# Protein content of the cytosolic fraction of human HEK293 cells [1-291 of 874]

HEK293 is a human embryonic kidney-derived cell line. The cells were fractionated into cytosol, a crude membrane fraction and an enriched plasma membrane fraction. This page covers the soluble cytosolic fraction.

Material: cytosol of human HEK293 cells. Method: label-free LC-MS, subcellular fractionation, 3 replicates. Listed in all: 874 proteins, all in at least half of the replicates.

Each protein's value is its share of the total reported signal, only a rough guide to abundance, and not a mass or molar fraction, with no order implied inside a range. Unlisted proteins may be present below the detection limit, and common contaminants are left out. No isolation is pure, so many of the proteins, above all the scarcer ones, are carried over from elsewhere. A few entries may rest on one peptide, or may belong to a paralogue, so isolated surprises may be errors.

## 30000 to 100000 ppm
gene,accession
HSPA1B,A0A0G2JIW1

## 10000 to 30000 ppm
gene,protein id,usual location
CKB,P12277,cytoplasm and cytosol
EEF1A1,P68104,cytoplasm and nucleus
EEF2,P13639,cytoplasm and nucleus
ENO1,P06733,cytoplasm and cell membrane
GAPDH,P04406,cytoplasm and cytosol
HSPA8,P11142,cytoplasm and melanosome
LDHB,P07195,cytoplasm and mitochondrion
PFN1,P07737,cytoplasm and cytoskeleton
PPIA,P62937,cytoplasm and secreted
TPI1,P60174,cytoplasm
VIM,P08670,cytoplasm and cytoskeleton
YWHAE,P62258,nucleus and cytoplasm

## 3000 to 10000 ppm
gene,accession,usual location
A0A024R4M0,A0A024R4M0,
A0A0A0MTS2,A0A0A0MTS2,
ARHGDIA,P52565,cytoplasm
CCT2,P78371,cytoplasm
CCT4,P50991,cytoplasm and melanosome
CCT5,P48643,cytoplasm and cytoskeleton
CCT7,Q99832,cytoplasm
CLTC,Q00610,cytoplasmic vesicle membrane and membrane
DDX3X,A0A0D9SG12,
DHX9,Q08211,nucleus and nucleoplasm
EIF5A,P63241,cytoplasm and nucleus
EPRS1,P07814,cytoplasm and cytosol
FASN,P49327,cytoplasm and melanosome
FLNA,P21333,cytoplasm and cell cortex
GDI2,P50395,cytoplasm and membrane
HDLBP,A0A024R4E5,
HNRNPA2B1,P22626,nucleus and nucleoplasm
HNRNPK,P61978,cytoplasm and nucleus
HNRNPM,P52272,nucleus and nucleolus
HNRNPU,Q00839,nucleus and chromosome
HSP90AB1,P08238,cytoplasm and melanosome
HSPD1,P10809,mitochondrion
KPNB1,Q14974,cytoplasm and nucleus
LDHA,P00338,cytoplasm
NCL,P19338,nucleus and nucleolus
NME1-NME2,Q32Q12,
NPEPPS,P55786,cytoplasm and cytosol
NPM1,P06748,nucleus and nucleolus
PA2G4,Q9UQ80,cytoplasm and nucleus
PARK7,Q99497,cell membrane and cytoplasm
PGK1,P00558,cytoplasm and cytosol
PHGDH,O43175,
PKM,P14618,cytoplasm and nucleus
PPP2R1A,P30153,cytoplasm and nucleus
PRDX2,P32119,cytoplasm
PRKDC,P78527,nucleus and nucleolus
PSMA2,A0A024RA52,
PSMA4,P25789,cytoplasm and nucleus
PTBP1,P26599,nucleus
RPL14,E7EPB3,
RPL3,P39023,nucleus and nucleolus
RPLP1,P05386,
RPS10,P46783,cytoplasm and nucleus
RPS13,P62277,cytoplasm and nucleus
RPS16,P62249,cytoplasm and nucleus
RPS5,M0R0F0,
RPS7,P62081,cytoplasm and cytoskeleton
RPS8,P62241,cytoplasm and membrane
SSB,P05455,nucleus
TAGLN2,P37802,
TCP1,P17987,cytoplasm and cytosol
TKT,P29401,
UBA1,P22314,cytoplasm and mitochondrion
VCP,P55072,cytoplasm and cytosol
XRCC5,P13010,nucleus and nucleolus
XRCC6,P12956,nucleus and chromosome
YWHAG,P61981,cytoplasm and cytosol
YWHAH,Q04917,
YWHAQ,P27348,cytoplasm
YWHAZ,P63104,cytoplasm and melanosome

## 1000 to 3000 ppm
gene name,protein id,usual location
AARS1,P49588,cytoplasm and nucleus
ACLY,P53396,cytoplasm and cytosol
ACTN4,O43707,nucleus and cytoplasm
ALDOA,P04075,cytoplasm and myofibril
ANXA5,P08758,
ANXA6,P08133,cytoplasm and melanosome
APRT,P07741,cytoplasm
ATIC,P31939,cytoplasm and cytosol
CA2,P00918,cytoplasm and cell membrane
CAD,F8VPD4,
CALR,P27797,endoplasmic reticulum and cytoplasm
CAND1,Q86VP6,cytoplasm and nucleus
CAP1,Q01518,cell membrane
CAPZB,B1AK88,
CCT3,P49368,cytoplasm
CCT6A,P40227,cytoplasm
CCT8,P50990,cytoplasm and cytoskeleton
CDC42,P60953,cell membrane and cytoplasm
CSE1L,P55060,cytoplasm and nucleus
DDB1,Q16531,cytoplasm and nucleus
DDT,J3KQ18,
DDX1,Q92499,nucleus and cytoplasm
DNM1L,O00429,cytoplasm and cytosol
DYNC1H1,Q14204,cytoplasm and cytoskeleton
EFTUD2,Q15029,nucleus
EIF2S3,P41091,cytoplasm and cytosol
EIF3A,Q14152,cytoplasm
EIF4A3,P38919,nucleus and cytoplasm
GANAB,Q14697,endoplasmic reticulum and Golgi
GARS1,P41250,cytoplasm and cell projection
GCN1,Q92616,cytoplasm
HNRNPA1,P09651,nucleus and cytoplasm
HNRNPH1,G8JLB6,
HNRNPL,P14866,nucleus and nucleoplasm
HSP90AA1,P07900,nucleus and cytoplasm
HSP90B1,P14625,endoplasmic reticulum and sarcoplasmic reticulum lumen
HSPA4,P34932,cytoplasm
HUWE1,Q7Z6Z7,cytoplasm and nucleus
ILF3,Q12906,nucleus and nucleolus
IMPDH2,P12268,cytoplasm and nucleus
IPO9,Q96P70,cytoplasm and nucleus
IQGAP1,P46940,cell membrane and nucleus
KHSRP,Q92945,nucleus and cytoplasm
KPNA2,P52292,cytoplasm and nucleus
KRT8,P05787,cytoplasm and nucleus
LARS1,Q9P2J5,cytoplasm
LMNA,P02545,nucleus and nucleoplasm
MATR3,A8MXP9,
MCM3,P25205,nucleus and chromosome
MDH1,P40925,cytoplasm and cytosol
MDH2,P40926,mitochondrion
MTHFD1,P11586,cytoplasm
MYH10,P35580,cell projection and lamellipodium
MYH9,P35579,cytoplasm and cytoskeleton
MYL6,G8JLA2,
NASP,P49321,cytoplasm and nucleus
NUDC,Q9Y266,cytoplasm and cytoskeleton
P4HB,P07237,endoplasmic reticulum and melanosome
PAICS,P22234,
PCBP1,Q15365,nucleus and cytoplasm
PDCD5,O14737,
PDIA6,Q15084,endoplasmic reticulum and cell membrane
PEBP1,P30086,cytoplasm
PFAS,O15067,cytoplasm
PFKP,Q01813,cytoplasm
PGAM1,P18669,
PGD,P52209,cytoplasm
PLS3,P13797,cytoplasm
PPA1,Q15181,cytoplasm
PRDX1,Q06830,cytoplasm and melanosome
PRDX6,P30041,cytoplasm and lysosome
PRMT1,Q99873,nucleus and nucleoplasm
PSAT1,Q9Y617,
PSMA5,P28066,cytoplasm and nucleus
PSMA6,G3V5Z7,
PSMD8,R4GMR5,
RACK1,P63244,cell membrane and cytoplasm
RAN,B5MDF5,
RANBP1,F6WQW2,
RPA1,P27694,nucleus and pml body
RPL15,P61313,cytoplasm
RPL17,J3QQT2,
RPL23,P62829,cytoplasm
RPL30,E5RI99,
RPL5,P46777,cytoplasm and nucleus
RPL6,Q02878,cytoplasm and cytosol
RPLP0,P05388,nucleus and cytoplasm
RPS11,P62280,cytoplasm and nucleus
RPS17,P08708,cytoplasm and nucleus
RPS2,P15880,cytoplasm and nucleus
RPS24,E7ETK0,
RPS27A,P62979,cytoplasm and nucleus
RPS28,P62857,cytoplasm and cytosol
RPS29,P62273,cytoplasm and cytosol
RPS3,P23396,cytoplasm and nucleus
RPS4X,P62701,cytoplasm and nucleus
RPSA,C9J9K3,
RUVBL1,Q9Y265,nucleus and nucleoplasm
SAE1,Q9UBE0,nucleus
SF3B1,O75533,nucleus
SFPQ,P23246,nucleus and cytoplasm
SHMT2,P34897,mitochondrion and cytoplasm
SNRNP200,O75643,nucleus
SNRPA1,P09661,nucleus
SNRPD1,P62314,cytoplasm and cytosol
SOD1,P00441,cytoplasm and nucleus
SRP9,P49458,cytoplasm
ST13,P50502,cytoplasm
STIP1,P31948,cytoplasm and nucleus
SUMO2,P61956,nucleus and pml body
TLN1,Q9Y490,cell projection and ruffle membrane
TRIM28,Q13263,nucleus
UBE2D3,A0A087WY85,
VCL,P18206,cell membrane and cell junction
XPO1,O14980,cytoplasm and nucleus
YARS1,P54577,cytoplasm and nucleus

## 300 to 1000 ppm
gene,accession,usual location
A0A0J9YYL3,A0A0J9YYL3,
AAAS,Q9NRG9,nucleus and nuclear pore complex
ACOT7,O00154,cytoplasm and cytosol
ACTN1,P12814,cytoplasm and cytoskeleton
ACTR1A,P61163,cytoplasm and cytoskeleton
ADSL,P30566,
AHCY,P23526,cytoplasm and melanosome
AHSA1,O95433,cytoplasm and cytosol
AKR1A1,P14550,cytoplasm and cytosol
APEX1,P27695,nucleus and nucleolus
API5,Q9BZZ5,nucleus and cytoplasm
ARF1,P84077,Golgi and synapse
CACYBP,Q9HB71,nucleus and cytoplasm
CAPNS1,K7ELJ7,
CFL1,E9PK25,
CLIC4,Q9Y696,cytoplasm and cytoskeleton
CTNND1,C9JZR2,
DCTN3,O75935,cytoplasm and cytoskeleton
DDX17,Q92841,nucleus and nucleolus
DDX21,Q9NR30,nucleus and nucleolus
DDX39B,Q13838,nucleus and cytoplasm
DHX15,O43143,nucleus and nucleolus
DNAJA2,O60884,membrane
DRG1,Q9Y295,nucleus and cytoplasm
EEF1B2,P24534,
EIF2AK2,P19525,cytoplasm and nucleus
EIF3B,P55884,cytoplasm and stress granule
EIF4A1,P60842,cytoplasm and perinuclear region
EIF4H,Q15056,cytoplasm and perinuclear region
ETF1,P62495,cytoplasm
FARSA,Q9Y285,cytoplasm
FARSB,Q9NSD9,cytoplasm
FBL,P22087,nucleus and nucleolus
FDPS,P14324,cytoplasm
FKBP3,Q00688,nucleus
FKBP4,Q02790,cytoplasm and cytosol
FSCN1,Q16658,cytoplasm and cytosol
GART,P22102,
GOT1,P17174,cytoplasm
GSTP1,P09211,cytoplasm and mitochondrion
HNRNPD,Q14103,nucleus and cytoplasm
HNRNPF,P52597,nucleus and nucleoplasm
HNRNPH3,P31942,nucleus
HNRNPR,O43390,nucleus and microsome
HNRNPUL1,Q9BUJ2,nucleus
HPRT1,P00492,cytoplasm
HSPA9,P38646,mitochondrion and nucleus
HYOU1,Q9Y4L1,endoplasmic reticulum
IGF2BP3,O00425,nucleus and cytoplasm
ILF2,B4DY09,
ISYNA1,Q9NPH2,cytoplasm
J3KR44,J3KR44,
KIF5B,P33176,cytoplasm and cytoskeleton
LSM2,Q9Y333,nucleus
MARS1,P56192,cytoplasm and cytosol
MCM2,P49736,nucleus and chromosome
MIF,P14174,secreted and cytoplasm
NARS1,O43776,cytoplasm
NONO,Q15233,nucleus and nucleolus
OLA1,J3KQ32,
PDIA3,P30101,endoplasmic reticulum and melanosome
PDIA4,P13667,endoplasmic reticulum and melanosome
PDXK,O00764,cytoplasm and cytosol
PEPD,P12955,
PFDN5,Q99471,nucleus and cytoplasm
PGM2,Q96G03,cytoplasm and cytosol
PNP,P00491,cytoplasm
PREP,P48147,cytoplasm
PRPF19,Q9UMS4,nucleus and nucleoplasm
PSMC3,R4GNH3,
PSMC5,P62195,cytoplasm and nucleus
PSMD1,Q99460,
PSMD11,O00231,nucleus and cytoplasm
PSME1,Q06323,
PSME2,A0A087X1Z3,
RAB10,P61026,cytoplasmic vesicle membrane and Golgi
RAB7A,P51149,cytoplasmic vesicle and phagosome membrane
RARS1,P54136,cytoplasm and cytosol
RHOA,P61586,cell membrane and cytoplasm
RNH1,P13489,cytoplasm and nucleus
RPL10A,P62906,cytoplasm
RPL18,J3QQ67,
RPL4,P36578,cytoplasm
RRM1,P23921,cytoplasm
RTCB,Q9Y3I0,nucleus and cytoplasm
RTRAF,Q9Y224,nucleus and cytoplasm
SERPINB6,A0A087X1N8,
SND1,Q7KZF4,cytoplasm and nucleus
SNRPD2,P62316,cytoplasm and cytosol
SNX2,O60749,early endosome membrane and cell projection
SPTBN1,Q01082,cytoplasm and cytoskeleton
SRRM1,A9Z1X7,
SRSF7,C9JAB2,
TTLL12,Q14166,cytoplasm and midbody
TUBB,P07437,cytoplasm and cytoskeleton
TUFM,P49411,mitochondrion
UBA2,Q9UBT2,cytoplasm and nucleus
UBE2L3,P68036,nucleus and cytoplasm
UBE2N,P61088,nucleus and cytoplasm
UGGT1,Q9NYU2,endoplasmic reticulum
YWHAB,P31946,cytoplasm and melanosome
ZNF207,X6R4W8,

Soluble glycolytic enzymes (triosephosphate isomerase, enolase, GAPDH, lactate dehydrogenase, phosphoglycerate kinase, pyruvate kinase), 14-3-3 proteins and chaperones dominate the top of the list. Some nuclear RNA-binding proteins such as hnRNPs are also present, which is common when nuclei leak during cell disruption.